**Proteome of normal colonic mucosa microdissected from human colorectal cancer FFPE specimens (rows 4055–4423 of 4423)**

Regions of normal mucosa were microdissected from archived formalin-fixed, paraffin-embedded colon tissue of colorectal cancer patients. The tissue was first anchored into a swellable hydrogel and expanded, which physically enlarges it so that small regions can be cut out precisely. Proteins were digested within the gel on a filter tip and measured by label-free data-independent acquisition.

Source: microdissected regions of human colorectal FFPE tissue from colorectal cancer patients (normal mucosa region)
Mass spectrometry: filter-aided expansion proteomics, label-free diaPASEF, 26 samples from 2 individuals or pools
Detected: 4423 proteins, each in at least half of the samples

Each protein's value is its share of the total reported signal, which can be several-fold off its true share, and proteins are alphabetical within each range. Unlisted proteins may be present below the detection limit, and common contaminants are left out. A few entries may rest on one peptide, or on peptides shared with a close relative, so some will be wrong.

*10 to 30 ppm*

ABAT
ACBD5
ACYP1
ADH6
ADPGK
AFM
AGAP3
ALCAM
ALDH1L1
ALG11
ANAPC7
ANKRD52
APOL1
ARMC1
ARRB1
ARRDC1
ARSA
ARSB
ATG3
ATP7A
ATXN2
B3GNT3
B4GALT1
BOD1L1
BPI
C11orf98
C12orf57
C17orf75
CAPN7
CASP6
CBL
CBX3
CBX5
CCDC43
CCNK
CD74
CDA
CDK12
CDK19
CERT1
CFHR1
CFP
CGREF1
CHCHD6
CHM
CHMP6
CHRAC1
CIB1
CISD2
CISD3
CLN6
CMPK2
CNEP1R1
COPS7B
CORO2A
CPM
CPNE2
CPS1
CRMP1
CRYAB
CYB561D2
D2HGDH
DCAF7
DDX28
DDX41
DDX51
DEPTOR
DERA
DERL3
DFFA
DIP2C
DTWD2
DTX3L
DUS2
EEF1E1
EFNB1
EGFR
EGLN1
EIF4EBP2
ELAC2
ELOVL1
EPM2AIP1
EPN1
EWSR1
F8A1
FAM83B
FASTKD1
FBN3
FGFR1OP2
FHOD1
FIP1L1
FNTA
GABARAPL2
GGPS1
GIMAP5
GLYATL1B
GNL3L
GNS
GPC1
GPX4
GSDMA
GSDMB
GSKIP
GTF2B
GUF1
HELLS
HLA-DMB
HMGCS1
HMGN2
HMGN4
HMOX1
HPS6
IFIT5
IFT27
IGHV3-7
IGHV7-4-1
IGKJ1
IGLV1-40
IMPACT
ITPK1
KAT7
KATNB1
KCTD10
KIF13A
LCN2
LDAF1
LPAR1
LRRFIP2
LSAMP
LSG1
LTC4S
MAL2
MAMDC2
MAN2B1
MAP1A
MBOAT2
MCUR1
MED17
METTL16
MICALL1
MMP14
MMP9
MON1B
MPZL1
MRM2
MRPL24
MT-ATP6
MUC4
NACC1
NAGLU
NAT1
NEBL
NEGR1
NFRKB
NIFK
NOC3L
NOP10
NPC1
NSMCE3
NUB1
NUDT19
NUMBL
NUSAP1
NXF1
ODR4
OLFML3
OSBPL10
OSBPL3
PABPN1
PARD6B
PCDH1
PCID2
PCM1
PEA15
PHC3
PIK3C3
PIK3R4
PITPNC1
PITPNM1
PLD1
PNPLA6
POLG
POLR3C
POP4
POU2F1
PPFIA3
PPIL2
PPME1
PPP1R10
PPP1R12B
PPP1R8
PPP2R5E
PPP3CC
PROCR
PROSER3
PRPF4
PRRC2A
PRTN3
PSMG1
PTMA
PTPN9
QTRT2
RAB33B
RAB9A
RABIF
RBL2
RELB
REPIN1
RETSAT
RHOC
RICTOR
RIPK1
RIPOR1
RPAP1
RSF1
RTN4IP1
SAMD1
SAP18
SCAF4
SELENOF
SEPTIN10
SIK3
SIRPA
SLC12A4
SLC16A3
SLC25A19
SLC25A40
SLC2A1
SLC35E1
SLC9A1
SLFN5
SMG1
SMN1
SNRPD1
SNX8
SPECC1
SPIN1
SPINT2
SPNS1
SPTLC2
STAM2
STAU2
SULT1A3
SYNE3
SYNM
TANC1
TAOK3
TBC1D15
THOC6
TIMM50
TIMMDC1
TINAGL1
TOMM22
TPCN1
TRAPPC11
TTC13
TTR
TUBA8
TUBB2A
UBE4B
UBR2
UCK1
UROD
UTP6
VIPAS39
VKORC1L1
VPS35L
VRK2
VWA1
WDFY4
WDR24
WDR45B
WDR7
WDR91
ZDHHC13
ZFYVE16
ZFYVE26
ZNF652
ZNF787

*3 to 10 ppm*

ACE
ARHGEF40
ARL2
ATG5
BET1
BRD3
C8G
CACTIN
CDK6
CENPC
COBLL1
CRTC1
DHRS13
DHX38
DLG4
DUSP12
ECSIT
EDNRA
EIF2AK4
EMC3
ERCC5
FAM98A
FBXL12
FCGRT
FXYD3
GCLM
GPR180
GTF3C5
HDDC3
IGLV1-51
IGLV3-10
INPP4B
IRAG1
KNTC1
LRRC41
MAP2K4
MAP6
MAPT
MARK3
MINDY3
MLST8
MPG
MRPL48
MRPS33
MRPS7
NBEAL1
NCDN
NDRG3
NFU1
NOC2L
NOM1
NUBP1
OSBPL2
OXSM
PAK4
PARP10
PDE6D
PIK3C2A
PIN4
PON2
PPP2R1B
PRKCB
RBM17
RBPJ
RCL1
RFLNA
RNF170
RNF31
RPLP2
SBNO1
SERPINA4
SFT2D3
SGSM3
SH3BP4
SLC4A2
SMAP1
SPATS2
ST3GAL4
TBC1D13
TBC1D8B
TBCE
TMEM120A
TMEM51
TNS2
TRIM3
UBQLN2
VPS37A
WDR33
YIPF1
YME1L1